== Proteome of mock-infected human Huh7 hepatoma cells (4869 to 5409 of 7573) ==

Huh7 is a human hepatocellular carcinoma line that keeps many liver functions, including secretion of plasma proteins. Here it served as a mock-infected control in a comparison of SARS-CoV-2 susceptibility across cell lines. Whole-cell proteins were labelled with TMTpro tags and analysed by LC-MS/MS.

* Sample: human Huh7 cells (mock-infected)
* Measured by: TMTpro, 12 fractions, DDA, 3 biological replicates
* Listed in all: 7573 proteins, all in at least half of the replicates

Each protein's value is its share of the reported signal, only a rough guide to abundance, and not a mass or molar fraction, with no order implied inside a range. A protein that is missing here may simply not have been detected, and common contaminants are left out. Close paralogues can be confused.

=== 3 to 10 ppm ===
Phospholipid-transporting ATPase ABCA1 (ABCA1); ATP-binding cassette sub-family C member 5 (ABCC5); Protein ABHD15 (ABHD15); BRCA1-A complex subunit Abraxas 1 (ABRAXAS1); Arf-GAP with coiled-coil, ANK repeat and PH domain-containing protein 2 (ACAP2); Malonate--CoA ligase ACSF3, mitochondrial (ACSF3); Actin-related protein 6 (ACTR6); Adenylate cyclase type 6 (ADCY6); Activity-dependent neuroprotector homeobox protein 2 (ADNP2); Actin filament-associated protein 1 (AFAP1).
1-acyl-sn-glycerol-3-phosphate acyltransferase gamma (AGPAT3); Alanine--glyoxylate aminotransferase (AGXT); Axin interactor, dorsalization-associated protein (AIDA); LIM domain-containing protein ajuba (AJUBA); Proline-rich AKT1 substrate 1 (AKT1S1); 5-aminolevulinate synthase, non-specific, mitochondrial (ALAS1); UDP-N-acetylglucosamine transferase subunit ALG13 (ALG13); Dol-P-Man:Man(5)GlcNAc(2)-PP-Dol alpha-1,3-mannosyltransferase (ALG3); Nucleic acid dioxygenase ALKBH1 (ALKBH1); E3 ubiquitin-protein ligase AMFR (AMFR).
Anaphase-promoting complex subunit 10 (ANAPC10); Anaphase-promoting complex subunit 16 (ANAPC16); Serine/threonine-protein phosphatase 6 regulatory ankyrin repeat subunit A (ANKRD28); Ankyrin repeat and SAM domain-containing protein 1A (ANKS1A); tRNA endonuclease ANKZF1 (ANKZF1); AP-1 complex-associated regulatory protein (AP1AR); DNA dC->dU-editing enzyme APOBEC-3B (APOBEC3B); DCC-interacting protein 13-alpha (APPL1); DCC-interacting protein 13-beta (APPL2); Rho GTPase-activating protein 21 (ARHGAP21).
Rho guanine nucleotide exchange factor 11 (ARHGEF11); ADP-ribosylation factor-like protein 2-binding protein (ARL2BP); Beta-arrestin-1 (ARRB1); Arylsulfatase A (ARSA); Protein ARV1 (ARV1); Splicing regulator ARVCF (ARVCF); Activating signal cointegrator 1 complex subunit 2 (ASCC2); Isoaspartyl peptidase/L-asparaginase (ASRGL1); ATPase family AAA domain-containing protein 2B (ATAD2B); Cyclic AMP-dependent transcription factor ATF-1 (ATF1).
Autophagy-related protein 2 homolog A (ATG2A); Autophagy-related protein 2 homolog B (ATG2B); Serine-protein kinase ATM (ATM); Phospholipid-transporting ATPase IH (ATP11A); Ataxin-1-like (ATXN1L); Ataxin-3 (ATXN3); Beta-1,3-glucosyltransferase (B3GLCT); Beta-1,4-galactosyltransferase 7 (B4GALT7); BAG family molecular chaperone regulator 5 (BAG5); Bromo adjacent homology domain-containing 1 protein (BAHD1).
Bcl-2 homologous antagonist/killer (BAK1); B-cell CLL/lymphoma 7 protein family member A (BCL7A); BH3-interacting domain death agonist (BID); Baculoviral IAP repeat-containing protein 2 (BIRC2); BRCA1-associated protein (BRAP); Lys-63-specific deubiquitinase BRCC36 (BRCC3); 18S rRNA (guanine-N(7))-methyltransferase (BUD23); Ester hydrolase C11orf54 (C11orf54); UPF0711 protein C18orf21 (C18orf21); Glycoprotein-N-acetylgalactosamine 3-beta-galactosyltransferase 1 (C1GALT1).
C1GALT1-specific chaperone 1 (C1GALT1C1); UPF0690 protein C1orf52 (C1orf52); UPF0489 protein C5orf22 (C5orf22); Carbonic anhydrase 12 (CA12); CDK2-associated and cullin domain-containing protein 1 (CACUL1); Cullin-associated NEDD8-dissociated protein 2 (CAND2); Calcium-regulated heat-stable protein 1 (CARHSP1); F-actin-uncapping protein LRRC16A (CARMIL1); Carnosine N-methyltransferase (CARNMT1); Caspase-9 (CASP9).
Cytosolic arginine sensor for mTORC1 subunit 2 (CASTOR2); Coiled-coil domain-containing protein 9 (CCDC9); Cyclin-L2 (CCNL2); Complement decay-accelerating factor (CD55); Codanin-1 (CDAN1); Cdc42 effector protein 4 (CDC42EP4); Sororin (CDCA5); Cell division cycle-associated 7-like protein (CDCA7L); Cyclin-dependent kinase inhibitor 2A (CDKN2A); Cerebellar degeneration-related protein 2 (CDR2).
CCAAT/enhancer-binding protein gamma (CEBPG); Centromere protein C (CENPC); Centromere protein H (CENPH); Centrosomal protein of 192 kDa (CEP192); Centrosomal protein of 72 kDa (CEP72); Ceramide synthase 1 (CERS1); Protein Churchill (CHURC1); Claudin-1 (CLDN1); Ceroid-lipofuscinosis neuronal protein 6 (CLN6); CCR4-NOT transcription complex subunit 8 (CNOT8).
Collectin-12 (COLEC12); COMM domain-containing protein 2 (COMMD2); Ubiquinone biosynthesis monooxygenase COQ6, mitochondrial (COQ6); NADPH-dependent 3-demethoxyubiquinone 3-hydroxylase, mitochondrial (COQ7); Carboxypeptidase M (CPM); CREB-binding protein (CREBBP); Protein disulfide isomerase CRELD1 (CRELD1); Rootletin (CROCC); Casein kinase I isoform epsilon (CSNK1E); Cullin-7 (CUL7).
Protein CUSTOS (CUSTOS); Homeobox protein cut-like 1 (CUX1); CXXC-type zinc finger protein 1 (CXXC1); Cytochrome b-245 chaperone 1 (CYBC1); D-2-hydroxyglutarate dehydrogenase, mitochondrial (D2HGDH); Dachshund homolog 1 (DACH1); Death-associated protein kinase 1 (DAPK1); DDB1- and CUL4-associated factor 10 (DCAF10); DDB1- and CUL4-associated factor 11 (DCAF11); DDB1- and CUL4-associated factor 5 (DCAF5).
m7GpppN-mRNA hydrolase (DCP2); Dynactin subunit 3 (DCTN3); Dynactin subunit 5 (DCTN5); DENN domain-containing protein 10 (DENND10); Desumoylating isopeptidase 1 (DESI1); DNA fragmentation factor subunit beta (DFFB); Probable ATP-dependent RNA helicase DHX34 (DHX34); Probable ATP-dependent RNA helicase DHX40 (DHX40); Divergent protein kinase domain 2A (DIPK2A); Disks large-associated protein 4 (DLGAP4).
Distal membrane-arm assembly complex protein 2 (DMAC2); DNA replication ATP-dependent helicase/nuclease DNA2 (DNA2); DnaJ homolog subfamily B member 2 (DNAJB2); DnaJ homolog subfamily C member 25 (DNAJC25); DNA (cytosine-5)-methyltransferase 3B (DNMT3B); 2-(3-amino-3-carboxypropyl)histidine synthase subunit 1 (DPH1); Dolichol-phosphate mannosyltransferase subunit 3 (DPM3); Dipeptidyl peptidase 8 (DPP8); Dysbindin (DTNBP1); tRNA-dihydrouridine(16/17) synthase [NAD(P)(+)]-like (DUS1L).
Dual specificity tyrosine-phosphorylation-regulated kinase 1A (DYRK1A); Protein EFR3 homolog A (EFR3A); Eukaryotic translation initiation factor 2-alpha kinase 3 (EIF2AK3); eIF-2-alpha kinase GCN2 (EIF2AK4); RNA polymerase II elongation factor ELL (ELL); Echinoderm microtubule-associated protein-like 1 (EML1); Beta-enolase (ENO3); EGF domain-specific O-linked N-acetylglucosamine transferase (EOGT); Epidermal growth factor receptor kinase substrate 8-like protein 2 (EPS8L2); DNA excision repair protein ERCC-5 (ERCC5).
Protein FAM210A (FAM210A); Protein FAM76B (FAM76B); Protocadherin Fat 1 (FAT1); Fibulin-1 (FBLN1); F-box only protein 11 (FBXO11); F-box only protein 3 (FBXO3); F-box only protein 38 (FBXO38); Fibroblast growth factor receptor 3 (FGFR3); Ribitol 5-phosphate transferase FKRP (FKRP); Formin-like protein 2 (FMNL2).
Ketosamine-3-kinase (FN3KRP); Forkhead box protein C1 (FOXC1); Protein FRA10AC1 (FRA10AC1); Fibronectin type III and SPRY domain-containing protein 1 (FSD1); tRNA (cytidine(32)/guanosine(34)-2'-O)-methyltransferase (FTSJ1); FYVE and coiled-coil domain-containing protein 1 (FYCO1); UAP56-interacting factor (FYTTD1); N-acetylgalactosamine-6-sulfatase (GALNS); Polypeptide N-acetylgalactosaminyltransferase 10 (GALNT10); Polypeptide N-acetylgalactosaminyltransferase 4 (GALNT4).
Growth arrest-specific protein 2 (GAS2); Transcription factor GATA-4 (GATA4); 1,4-alpha-glucan-branching enzyme (GBE1); Grancalcin (GCA); Glycerophosphodiester phosphodiesterase 1 (GDE1); ARF GTPase-activating protein GIT2 (GIT2); Glutaredoxin-1 (GLRX); Glutaredoxin-2, mitochondrial (GLRX2); Glucocorticoid modulatory element-binding protein 2 (GMEB2); Geminin (GMNN).
Guanine nucleotide-binding protein subunit alpha-12 (GNA12); Guanine nucleotide-binding protein subunit beta-like protein 1 (GNB1L); Guanine nucleotide-binding protein subunit beta-4 (GNB4); Guanine nucleotide-binding protein G(I)/G(S)/G(O) subunit gamma-12 (GNG12); Golgi reassembly-stacking protein 1 (GORASP1); Glycerol-3-phosphate acyltransferase 1, mitochondrial (GPAM); Glycerophosphocholine phosphodiesterase GPCPD1 (GPCPD1); GPN-loop GTPase 1 (GPN1); Gasdermin-A (GSDMA); Gasdermin-D (GSDMD).
Genetic suppressor element 1 (GSE1); Glutathione S-transferase Mu 1 (GSTM1); Glutathione S-transferase Mu 4 (GSTM4); Gametocyte-specific factor 1 (GTSF1); Histone H2B type 3-B (H2BC26); HAUS augmin-like complex subunit 1 (HAUS1); HAUS augmin-like complex subunit 3 (HAUS3); Protein deacetylase HDAC6 (HDAC6); HEAT repeat-containing protein 6 (HEATR6); Hypoxia-inducible factor 1-alpha inhibitor (HIF1AN).
Protein Hikeshi (HIKESHI); Biotin--protein ligase (HLCS); BLOC-2 complex member HPS6 (HPS6); Iron-sulfur cluster co-chaperone protein HscB (HSCB); Heat shock factor protein 1 (HSF1); Basement membrane-specific heparan sulfate proteoglycan core protein (HSPG2); Interferon-induced protein with tetratricopeptide repeats 5 (IFIT5); Intraflagellar transport protein 122 homolog (IFT122); Inhibitor of nuclear factor kappa-B kinase subunit beta (IKBKB); Interleukin-17 receptor A (IL17RA).
Inhibitor of growth protein 1 (ING1); INO80 complex subunit C (INO80C); Inositol polyphosphate-5-phosphatase A (INPP5A); Phosphatidylinositol 3,4,5-trisphosphate 5-phosphatase 2 (INPPL1); Insulin receptor (INSR); Integrator complex subunit 8 (INTS8); Interferon regulatory factor 3 (IRF3); Iron-sulfur cluster assembly 2 homolog, mitochondrial (ISCA2); Inositol-tetrakisphosphate 1-kinase (ITPK1); Inositol 1,4,5-trisphosphate-gated calcium channel ITPR3 (ITPR3).
Intersectin-2 (ITSN2); KAT8 regulatory NSL complex subunit 1 (KANSL1); Katanin p60 ATPase-containing subunit A1 (KATNA1); BTB/POZ domain-containing adapter for CUL3-mediated RhoA degradation protein 3 (KCTD10); Sickle tail protein homolog (KIAA1217); Kinesin-like protein KIF18A (KIF18A); Kinesin-like protein KIF18B (KIF18B); Kinesin-like protein KIF7 (KIF7); Kelch domain-containing protein 4 (KLHDC4); Outer kinetochore KNL1 complex subunit KNL1 (KNL1).
Kynurenine--oxoglutarate transaminase 1 (KYAT1); Laminin subunit beta-2 (LAMB2); Plastin-2 (LCP1); Leukocyte receptor cluster member 8 (LENG8); Octanoyl-[acyl-carrier-protein]:protein N-octanoyltransferase LIPT2, mitochondrial (LIPT2); Limb region 1 protein homolog (LMBR1); LIM and cysteine-rich domains protein 1 (LMCD1); Serine/threonine-protein kinase LMTK2 (LMTK2); DISP complex protein LRCH3 (LRCH3); Low-density lipoprotein receptor-related protein 2 (LRP2).
Leucine-rich repeat-containing protein 20 (LRRC20); Volume-regulated anion channel subunit LRRC8C (LRRC8C); U6 snRNA-associated Sm-like protein LSm5 (LSM5); Transcription factor MafF (MAFF); Membrane-associated guanylate kinase, WW and PDZ domain-containing protein 3 (MAGI3); Mucosa-associated lymphoid tissue lymphoma translocation protein 1 (MALT1); Alpha-mannosidase 2x (MAN2A2); Protein MANBAL (MANBAL); Mitogen-activated protein kinase 8 (MAPK8); Mitogen-activated protein kinase 9 (MAPK9).
MAP kinase-activated protein kinase 2 (MAPKAPK2); Protein max (MAX); Methyl-CpG-binding domain protein 4 (MBD4); MAP3K12-binding inhibitory protein 1 (MBIP); Induced myeloid leukemia cell differentiation protein Mcl-1 (MCL1); MAPK regulated corepressor interacting protein 2 (MCRIP2); Mediator of RNA polymerase II transcription subunit 18 (MED18); Maternal embryonic leucine zipper kinase (MELK); tRNA (guanine-N(7)-)-methyltransferase (METTL1); tRNA N(3)-cytidine methyltransferase METTL2B (METTL2B).
Molybdate-anion transporter (MFSD5); Major facilitator superfamily domain-containing protein 8 (MFSD8); E3 ubiquitin-protein ligase Midline-1 (MID1); Mitotic deacetylase-associated SANT domain protein (MIDEAS); Mesoderm induction early response protein 1 (MIER1); Misshapen-like kinase 1 (MINK1); GATOR2 complex protein MIOS (MIOS); Mis18-binding protein 1 (MIS18BP1); Protein AF-10 (MLLT10); Max-like protein X (MLX).
Adenylyltransferase and sulfurtransferase MOCS3 (MOCS3); MORC family CW-type zinc finger protein 3 (MORC3); Myelin protein zero-like protein 1 (MPZL1); MRG/MORF4L-binding protein (MRGBP); rRNA methyltransferase 1, mitochondrial (MRM1); Large ribosomal subunit protein uL18m (MRPL18); Small ribosomal subunit protein bS18m (MRPS18C); NADH-ubiquinone oxidoreductase chain 2 (MT-ND2); Mdm2-binding protein (MTBP); Mitochondrial fission process protein 1 (MTFP1).
Translation initiation factor IF-3, mitochondrial (MTIF3); Phosphatidylinositol-3,5-bisphosphate 3-phosphatase MTMR14 (MTMR14); Peptide chain release factor 1-like, mitochondrial (MTRF1L); Multivesicular body subunit 12A (MVB12A); Myosin light chain 6B (MYL6B); H/ACA ribonucleoprotein complex non-core subunit NAF1 (NAF1); N-acetylglutamate synthase, mitochondrial (NAGS); Probable N-acetyltransferase 14 (NAT14); Neuron navigator 2 (NAV2); Nuclear receptor coactivator 2 (NCOA2).
Protein NDRG2 (NDRG2); NADH dehydrogenase [ubiquinone] 1 alpha subcomplex subunit 3 (NDUFA3); Adaptin ear-binding coat-associated protein 1 (NECAP1); Protein NEDD1 (NEDD1); E3 ubiquitin-protein ligase NEDD4 (NEDD4); Serine/threonine-protein kinase Nek1 (NEK1); Nuclear transcription factor Y subunit alpha (NFYA); Nischarin (NISCH); NF-kappa-B-activating protein (NKAP); Neurogenic locus notch homolog protein 2 (NOTCH2).
Nuclear receptor 2C2-associated protein (NR2C2AP); Neuronal cell adhesion molecule (NRCAM); Nuclear respiratory factor 1 (NRF1); E3 SUMO-protein ligase NSE2 (NSMCE2); 7-methylguanosine phosphate-specific 5'-nucleotidase (NT5C3B); Cytosolic Fe-S cluster assembly factor NUBP1 (NUBP1); FMR1-interacting protein NUFIP1 (NUFIP1); OCIA domain-containing protein 2 (OCIAD2); tRNA N6-adenosine threonylcarbamoyltransferase, mitochondrial (OSGEPL1); Osteopetrosis-associated transmembrane protein 1 (OSTM1).
OTU domain-containing protein 5 (OTUD5); Deubiquitinase OTUD6B (OTUD6B); OTU domain-containing protein 7B (OTUD7B); Prolyl 3-hydroxylase 3 (P3H3); Endoplasmic reticulum protein SC65 (P3H4); Polyadenylate-binding protein-interacting protein 2 (PAIP2); Serine/threonine-protein kinase PAK 1 (PAK1); Poly(ADP-ribose) glycohydrolase (PARG); Protein mono-ADP-ribosyltransferase PARP14 (PARP14); Alpha-parvin (PARVA).
Protein PAXX (PAXX); Poly(rC)-binding protein 3 (PCBP3); Polycomb group RING finger protein 6 (PCGF6); PCNA-associated factor (PCLAF); Phosducin-like protein (PDCL); [Pyruvate dehydrogenase (acetyl-transferring)] kinase isozyme 1, mitochondrial (PDK1); All trans-polyprenyl-diphosphate synthase PDSS1 (PDSS1); All trans-polyprenyl-diphosphate synthase PDSS2 (PDSS2); Pyridoxal kinase (PDXK); PDZ domain-containing protein 11 (PDZD11).
Astrocytic phosphoprotein PEA-15 (PEA15); Inactive tyrosine-protein kinase PEAK1 (PEAK1); Peroxisome assembly protein 26 (PEX26); Phosphatase and actin regulator 4 (PHACTR4); PHD finger protein 23 (PHF23); Phosphorylase b kinase gamma catalytic chain, liver/testis isoform (PHKG2); Pleckstrin homology-like domain family B member 2 (PHLDB2); E3 SUMO-protein ligase PIAS1 (PIAS1); Progesterone-induced-blocking factor 1 (PIBF1); Phosphatidylinositol 3-kinase catalytic subunit type 3 (PIK3C3).
Protein PIMREG (PIMREG); 1-phosphatidylinositol 4,5-bisphosphate phosphodiesterase eta-1 (PLCH1); Pleckstrin homology domain-containing family G member 3 (PLEKHG3); DNA polymerase beta (POLB); DNA-directed RNA polymerases I and III subunit RPAC2 (POLR1D); DNA-directed RNA polymerase III subunit RPC4 (POLR3D); DNA-directed RNA polymerase III subunit RPC6 (POLR3F); DNA-directed RNA polymerase III subunit RPC7 (POLR3G); Nuclear envelope pore membrane protein POM 121 (POM121); Protein O-mannosyl-transferase 1 (POMT1).
Protection of telomeres protein 1 (POT1); POU domain, class 2, transcription factor 1 (POU2F1); Protein phosphatase 1 regulatory subunit 14B (PPP1R14B); Protein phosphatase 1 regulatory subunit 21 (PPP1R21); Serine/threonine-protein phosphatase 6 regulatory subunit 1 (PPP6R1); 5'-AMP-activated protein kinase subunit beta-1 (PRKAB1); cAMP-dependent protein kinase catalytic subunit beta (PRKACB); Serine/threonine-protein kinase D2 (PRKD2); Proline and serine-rich protein 2 (PROSER2); PH and SEC7 domain-containing protein 3 (PSD3).
Proteasome assembly chaperone 3 (PSMG3); Prostaglandin reductase 2 (PTGR2); Protein tyrosine phosphatase type IVA 2 (PTP4A2); Receptor-type tyrosine-protein phosphatase alpha (PTPRA); PWWP domain-containing DNA repair factor 3A (PWWP3A); Pyrroline-5-carboxylate reductase 3 (PYCR3); Glutaminyl-peptide cyclotransferase-like protein (QPCTL); Ras-related protein Rab-27A (RAB27A); Rab9 effector protein with kelch motifs (RABEPK); DNA repair protein RAD51 homolog 3 (RAD51C).
Helicase ARIP4 (RAD54L2); RNA guanine-N7 methyltransferase activating subunit (RAMAC); Ran-binding protein 10 (RANBP10); Ras GTPase-activating protein 1 (RASA1); RB1-inducible coiled-coil protein 1 (RB1CC1); Putative ribosome-binding factor A, mitochondrial (RBFA); RNA-binding protein 4B (RBM4B); RNA binding motif protein, X-linked-like-1 (RBMXL1); RNA-binding protein with multiple splicing (RBPMS); RNA-binding protein with multiple splicing 2 (RBPMS2).
Roquin-1 (RC3H1); CAAX prenyl protease 2 (RCE1); RAB11-binding protein RELCH (RELCH); Reelin (RELN); E3 ubiquitin-protein ligase rififylin (RFFL); Regulator of G-protein signaling 10 (RGS10); Regulator of G-protein signaling 19 (RGS19); Rhomboid domain-containing protein 2 (RHBDD2); Rho-related GTP-binding protein RhoB (RHOB); Rhophilin-2 (RHPN2).
Chaperone Ric-8B (RIC8B); Zinc finger protein Rlf (RLF); Ribonuclease H2 subunit C (RNASEH2C); E3 ubiquitin-protein ligase RNF123 (RNF123); E3 ubiquitin-protein ligase RNF14 (RNF14); E3 ubiquitin-protein ligase RNF149 (RNF149); E3 ubiquitin-protein ligase RNF170 (RNF170); E3 ubiquitin-protein ligase RNF181 (RNF181); Ribonuclease P protein subunit p14 (RPP14); Ribosomal protein S6 kinase beta-1 (RPS6KB1).
Regulatory-associated protein of mTOR (RPTOR); RING finger and SPRY domain-containing protein 1 (RSPRY1); Retrotransposon Gag-like protein 8C (RTL8C); Reticulon-1 (RTN1); RUN and FYVE domain-containing protein 2 (RUFY2); RWD domain-containing protein 1 (RWDD1); Retinoic acid receptor RXR-alpha (RXRA); Protein Smaug homolog 2 (SAMD4B); SAYSvFN domain-containing protein 1 (SAYSD1); Selenocysteine lyase (SCLY).
Selenocysteine insertion sequence-binding protein 2 (SECISBP2); Protein adenylyltransferase SelO, mitochondrial (SELENOO); Semaphorin-4C (SEMA4C); Shugoshin 2 (SGO2); SH3 domain-binding protein 1 (SH3BP1); SH3 domain-binding protein 5 (SH3BP5); SH3 domain-containing protein 19 (SH3D19); Sigma non-opioid intracellular receptor 1 (SIGMAR1); SIN3-HDAC complex-associated factor (SINHCAF); NAD-dependent protein deacylase sirtuin-5, mitochondrial (SIRT5).
SLAIN motif-containing protein 1 (SLAIN1); Electrogenic aspartate/glutamate antiporter SLC25A12, mitochondrial (SLC25A12); Mitochondrial adenyl nucleotide antiporter SLC25A23 (SLC25A23); Mitochondrial adenyl nucleotide antiporter SLC25A25 (SLC25A25); Solute carrier family 25 member 33 (SLC25A33); Solute carrier family 25 member 36 (SLC25A36); Mitochondrial outer membrane protein SLC25A46 (SLC25A46); Solute carrier family 26 member 6 (SLC26A6); Equilibrative nucleoside transporter 2 (SLC29A2); Calcium/manganese antiporter SLC30A10 (SLC30A10).
Large neutral amino acids transporter small subunit 3 (SLC43A1); Sodium/myo-inositol cotransporter (SLC5A3); Sodium-dependent neutral amino acid transporter B(0)AT2 (SLC6A15); Sodium- and chloride-dependent taurine transporter (SLC6A6); SWI/SNF-related matrix-associated actin-dependent regulator of chromatin subfamily A-like protein 1 (SMARCAL1); Nonsense-mediated mRNA decay factor SMG5 (SMG5); Nonsense-mediated mRNA decay factor SMG7 (SMG7); Small integral membrane protein 20 (SMIM20); Sphingomyelin phosphodiesterase (SMPD1); Histone-lysine N-methyltransferase SMYD3 (SMYD3).
Snurportin-1 (SNUPN); Sorting nexin-14 (SNX14); Sorting nexin-18 (SNX18); Sorting nexin-30 (SNX30); Serine racemase (SRR); Single-stranded DNA-binding protein 3 (SSBP3); Metalloreductase STEAP2 (STEAP2); Serine/threonine-protein kinase 10 (STK10); Syntaxin-10 (STX10); Syntaxin-binding protein 1 (STXBP1).
Histone-lysine N-methyltransferase SUV39H1 (SUV39H1); Small VCP/p97-interacting protein (SVIP); Pre-mRNA-splicing factor SYF2 (SYF2); Nesprin-3 (SYNE3); Synemin (SYNM); Synergin gamma (SYNRG); Synaptophysin (SYP); Transcription initiation factor TFIID subunit 1 (TAF1); Transcription initiation factor TFIID subunit 10 (TAF10); Transcription initiation factor TFIID subunit 4 (TAF4).
Transcription initiation factor TFIID subunit 5 (TAF5); Transcription initiation factor TFIID subunit 8 (TAF8); Transgelin (TAGLN); Antigen peptide transporter 2 (TAP2); tRNA (guanosine(18)-2'-O)-methyltransferase TARBP1 (TARBP1); Tax1-binding protein 1 (TAX1BP1); TBC1 domain family member 23 (TBC1D23); TBC1 domain family member 24 (TBC1D24); TATA-box-binding protein (TBP); Trichoplein keratin filament-binding protein (TCHP).
Tyrosyl-DNA phosphodiesterase 1 (TDP1); Alpha-globin transcription factor CP2 (TFCP2); Tissue factor pathway inhibitor (TFPI); TGF-beta receptor type-2 (TGFBR2); Peroxynitrite isomerase THAP4 (THAP4); Treslin (TICRR); Mitochondrial import inner membrane translocase subunit Tim17-A (TIMM17A); Transmembrane protein 181 (TMEM181); Transmembrane protein 222 (TMEM222); Transmembrane protein 65 (TMEM65).
Transmembrane and ubiquitin-like domain-containing protein 2 (TMUB2); Mitochondrial import receptor subunit TOM40B (TOMM40L); Torsin-3A (TOR3A); Apoptosis-stimulating of p53 protein 2 (TP53BP2); Tropomyosin alpha-1 chain (TPM1); Tropomyosin beta chain (TPM2); TNF receptor-associated factor 4 (TRAF4); Trafficking protein particle complex subunit 1 (TRAPPC1); Trafficking protein particle complex subunit 12 (TRAPPC12); Tripartite motif-containing protein 2 (TRIM2).
E3 ubiquitin-protein ligase TRIM32 (TRIM32); TRIO and F-actin-binding protein (TRIOBP); tRNA (adenine(58)-N(1))-methyltransferase, mitochondrial (TRMT61B); Pseudouridylate synthase TRUB2, mitochondrial (TRUB2); Hamartin (TSC1); Tuberin (TSC2); TSC22 domain family protein 3 (TSC22D3); tRNA-splicing endonuclease subunit Sen34 (TSEN34); Tetraspanin-13 (TSPAN13); Tetraspanin-14 (TSPAN14).
18S rRNA aminocarboxypropyltransferase (TSR3); U5 small nuclear ribonucleoprotein TSSC4 (TSSC4); TELO2-interacting protein 2 (TTI2); Tubulin alpha chain-like 3 (TUBAL3); Tubulin gamma-1 chain (TUBG1); Tuftelin (TUFT1); Beta-taxilin (TXLNB); Thioredoxin domain-containing protein 11 (TXNDC11); Thioredoxin domain-containing protein 16 (TXNDC16); Tyrosine-protein kinase receptor TYRO3 (TYRO3).
Peroxisomal leader peptide-processing protease (TYSND1); Ubiquitin-associated domain-containing protein 1 (UBAC1); Ubinuclein-2 (UBN2); Uridine-cytidine kinase-like 1 (UCKL1); Ubiquitin-conjugating enzyme E2 variant 3 (UEVLD); Uracil-DNA glycosylase (UNG); Uridine phosphorylase 1 (UPP1); Ubiquitin carboxyl-terminal hydrolase 1 (USP1); Ubiquitin carboxyl-terminal hydrolase 28 (USP28); Ubiquitin carboxyl-terminal hydrolase 3 (USP3).
Ubiquitin carboxyl-terminal hydrolase 30 (USP30); Ubiquitin carboxyl-terminal hydrolase 38 (USP38); Ubiquitin carboxyl-terminal hydrolase 4 (USP4); USP6 N-terminal-like protein (USP6NL); Histone demethylase UTY (UTY); Deubiquitinating protein VCPIP1 (VCPIP1); Vacuolar ATPase assembly protein VMA12 (VMA12); Vacuolar protein sorting-associated protein 11 homolog (VPS11); Intermembrane lipid transfer protein VPS13B (VPS13B); Syndetin (VPS50).
WAS protein family homolog 2 (WASH2P); WASH complex subunit 3 (WASHC3); WW domain-binding protein 2 (WBP2); WD repeat-containing protein 44 (WDR44); GATOR2 complex protein WDR59 (WDR59); WD repeat-containing protein 81 (WDR81); WD repeat-containing protein 91 (WDR91); WAS/WASL-interacting protein family member 2 (WIPF2); Transcriptional coactivator YAP1 (YAP1); Endoribonuclease YbeY (YBEY).
Protein YIF1B (YIF1B); Protein yippee-like 5 (YPEL5); Zinc finger and BTB domain-containing protein 40 (ZBTB40); Zinc finger CCCH domain-containing protein 11B (ZC3H11B); Abscission/NoCut checkpoint regulator (ZFYVE19); Zinc fingers and homeoboxes protein 1 (ZHX1); Zinc finger protein 280D (ZNF280D); Zinc finger protein 384 (ZNF384); Zinc finger protein 706 (ZNF706); Zinc finger protein 836 (ZNF836).
Protein ZNRD2 (ZNRD2).